Title: Pyruvate dehydrogenase E1 component subunit alpha (pdhA) in Pseudomonas aeruginosa

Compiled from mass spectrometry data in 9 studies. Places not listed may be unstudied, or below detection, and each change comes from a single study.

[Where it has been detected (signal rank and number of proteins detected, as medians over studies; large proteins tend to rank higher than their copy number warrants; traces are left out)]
pellicle biofilm [#610 of 1800 (1 study)]
cultured cells [#1300 of 2900 (8 studies, middle half 970 to 1600)]
cultured cells (Pseudomonas aeruginosa with Pseudomonas phage phiKZ) [#1800 of 3000 (2 studies, 1700 to 1900)]

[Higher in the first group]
Pseudomonas aeruginosa UCBPP-PA14 cells in MOPS minimal medium; 24 h carbon starvation (after nitrogen starvation) vs 48 h nitrogen starvation: 1.6x (n=4)

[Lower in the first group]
Pseudomonas aeruginosa UCBPP-PA14 cells in MOPS minimal medium; nutrient-replete growth vs 48 h nitrogen starvation: 12x (n=4)